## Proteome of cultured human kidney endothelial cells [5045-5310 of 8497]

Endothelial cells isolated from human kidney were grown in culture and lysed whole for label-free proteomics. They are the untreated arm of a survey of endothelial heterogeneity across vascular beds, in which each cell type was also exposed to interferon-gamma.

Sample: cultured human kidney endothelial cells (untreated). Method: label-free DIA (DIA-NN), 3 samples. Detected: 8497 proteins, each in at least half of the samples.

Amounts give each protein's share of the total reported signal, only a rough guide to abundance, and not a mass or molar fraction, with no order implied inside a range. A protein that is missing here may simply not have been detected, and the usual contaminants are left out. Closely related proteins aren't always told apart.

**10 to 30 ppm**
gene	protein id
ABHD5	Q8WTS1
ADAMTS7	Q9UKP4
AGAP3	Q96P47
AGTRAP	Q6RW13
AHCTF1	Q8WYP5
AK5	Q9Y6K8
AKAP1	Q92667
ALG12	Q9BV10
ANKRD13A	Q8IZ07
AP4M1	O00189
APBB2	Q92870
APH1A	Q96BI3
ARFIP2	P53365
ARK2N	Q96B23
ATAT1	Q5SQI0
ATG4A	Q8WYN0
ATG9A	Q7Z3C6
ATN1	P54259
ATP8A1	Q9Y2Q0
B3GLCT	Q6Y288
BBX	Q8WY36
BCAS3	Q9H6U6
BCL9L	Q86UU0
BPTF	Q12830
BTN2A1	Q7KYR7
C2CD2	Q9Y426
C5orf22	Q49AR2
CAP2	P40123
CAPN7	Q9Y6W3
CASP8	Q14790
CBR4	Q8N4T8
CBX2	Q14781
CC2D1B	Q5T0F9
CCDC137	Q6PK04
CCDC88A	Q3V6T2
CCM2L	Q9NUG4
CCNA2	P20248
CD320	Q9NPF0
CDC26	Q8NHZ8
CEACAM1	P13688
CERCAM	Q5T4B2
CLIC2	O15247
COG8	Q96MW5
COL6A3	P12111
COL8A1	P27658
CRIP1	P50238
CTBS	Q01459
CTNNBIP1	Q9NSA3
CTSF	Q9UBX1
CTU1	Q7Z7A3
CWC22	Q9HCG8
CYBA	P13498
DDX49	Q9Y6V7
DENND6A	Q8IWF6
DERL2	Q9GZP9
DHRS7B	Q6IAN0
DHX33	Q9H6R0
DLC1	Q96QB1
DLEC1	Q9Y238
DNAAF10	Q96MX6
DOCK5	Q9H7D0
DPH5	Q9H2P9
DYM	Q7RTS9
EARS2	Q5JPH6
EEF2K	O00418
EHHADH	Q08426
EHMT2	Q96KQ7
ELL	P55199
EPS8	Q12929
ERCC5	P28715
ERI1	Q8IV48
FAM89B	Q8N5H3
FGD4	Q96M96
FLT4	P35916
GALNT4	Q8N4A0
GBA2	Q9HCG7
GCFC2	P16383
GEMIN2	O14893
GHDC	Q8N2G8
GIMAP2	Q9UG22
GIPC2	Q8TF65
GNB1L	Q9BYB4
GPAT3	Q53EU6
GPATCH8	Q9UKJ3
GPR143	P51810
GSTZ1	O43708
GTF2H1	P32780
GTF2H4	Q92759
HDAC6	Q9UBN7
HEXIM1	O94992
HIF1AN	Q9NWT6
HIRA	P54198
HPSE	Q9Y251
INO80E	Q8NBZ0
INTS12	Q96CB8
INTS14	Q96SY0
INTS6L/INTS6	Q5JSJ4
INTS7	Q9NVH2
IQSEC1	Q6DN90
IRAK1	P51617
KIFAP3	Q92845
KLHDC8B	Q8IXV7
KXD1	Q9BQD3
LAMC2	Q13753
LDLRAP1	Q5SW96
LENG8	Q96PV6
LIMD2	Q9BT23
LRIF1	Q5T3J3
LRWD1	Q9UFC0
MAOA	P21397
MAPK12	P53778
MAPK7	Q13164
MAST4	O15021
MAX	P61244
MCEE	Q96PE7
MCL1	Q07820
MCOLN1	Q9GZU1
MED14	O60244
METTL14	Q9HCE5
MFSD5	Q6N075
MID1	O15344
MIER1	Q8N108
MIF4GD	A9UHW6
MLH1	P40692
MME	P08473
MNAT1	P51948
MSRB2	Q9Y3D2
MTFP1	Q9UDX5
MTHFR	P42898
MTIF2	P46199
MTIF3	Q9H2K0
MTM1	Q13496
MTPAP	Q9NVV4
MYO1G/MYO1D	B0I1T2
MZT1	Q08AG7
NAT1	P18440
NDUFAF5	Q5TEU4
NGLY1	Q96IV0
NHSL1	Q5SYE7
NIF3L1	Q9GZT8
NRGN	Q92686
NUS1	Q96E22
ORMDL2	Q53FV1
OXR1	Q8N573
P3H2	Q8IVL5
PALS1	Q8N3R9
PCDH10	Q9P2E7
PDRG1	Q9NUG6
PDZD11	Q5EBL8
PGS1	Q32NB8
PHF23	Q9BUL5
PHLDA2	Q53GA4
PISD	Q9UG56
PITPNM2	Q9BZ72
PKN3	Q6P5Z2
PLEKHA5	Q9HAU0
POLA1	P09884
POLR1E	Q9GZS1
POLR3A	O14802
POLR3C	Q9BUI4
PPP4R3A	Q6IN85
PRKD3	O94806
PRMT3	O60678
PRORP	O15091
PSMG3	Q9BT73
PSMG4	Q5JS54
PTK7	Q13308
PTPMT1	Q8WUK0
PTPRG	P23470
RAB31	Q13636
RANBP10	Q6VN20
RAPGEF2	Q9Y4G8
RBM6	P78332
RCC1L	Q96I51
RCE1	Q9Y256
RECK	O95980
RELN	P78509
RFLNB	Q8N5W9
RFX1	P22670
RIN2	Q8WYP3
RIN3	Q8TB24
RINT1	Q6NUQ1
RMND5A	Q9H871
RNF123	Q5XPI4
RPP14	O95059
RTN4IP1	Q8WWV3
RUSF1	Q96GQ5
SAMD1	Q6SPF0
SAMD9	Q5K651
SBF1	O95248
SCD	O00767
SDHAF2	Q9NX18
SEL1L3	Q68CR1
SERINC3	Q13530
SFSWAP	Q12872
SFXN2	Q96NB2
SIL1	Q9H173
SLC12A7	Q9Y666
SLC39A10	Q9ULF5
SLC6A6	P31641
SLC7A5	Q01650
SMARCAD1	Q9H4L7
SMARCD1	Q96GM5
SMG5	Q9UPR3
SNX15	Q9NRS6
SNX33	Q8WV41
SNX7	Q9UNH6
SSH2	Q76I76
STEEP1	Q9H5V9
STK4	Q13043
STON1	Q9Y6Q2
STX16	O14662
STX18	Q9P2W9
STX2	P32856
SUGP1	Q8IWZ8
SUSD5	O60279
TAB1	Q15750
TAGLN	Q01995
TBCK	Q8TEA7
TBL1X/TBL1Y/TBL1XR1	O60907
TENM3	Q9P273
TFB2M	Q9H5Q4
THTPA	Q9BU02
TLE1	Q04724
TLE3	Q04726
TM2D3	Q9BRN9
TM6SF1	Q9BZW5
TMCO3	Q6UWJ1
TMEM160	Q9NX00
TMEM87B	Q96K49
TNFAIP8L1	Q8WVP5
TRAPPC11	Q7Z392
TRAPPC12	Q8WVT3
TRPT1	Q86TN4
TSEN34	Q9BSV6
TSR2	Q969E8
TTC7B	Q86TV6
TTI2	Q6NXR4
TUBB8	Q3ZCM7
UBE2T	Q9NPD8
UBIAD1	Q9Y5Z9
UGGT2	Q9NYU1
UNC119B	A6NIH7
UNG	P13051
UPF3B	Q9BZI7
URB2	Q14146
UTP25	Q68CQ4
WARS2	Q9UGM6
WASF1	Q92558
WASF3	Q9UPY6
WDFY3	Q8IZQ1
WDHD1	O75717
WDR13	Q9H1Z4
WDR45	Q9Y484
WDR91	A4D1P6
WIPI1	Q5MNZ9
WTAP	Q15007
XIAP	P98170
ZC2HC1A	Q96GY0
ZCCHC17	Q9NP64
ZCCHC3	Q9NUD5
ZFYVE16	Q7Z3T8
ZMIZ1	Q9ULJ6
ZNF148	Q9UQR1
ZNF687	Q8N1G0
ZWILCH	Q9H900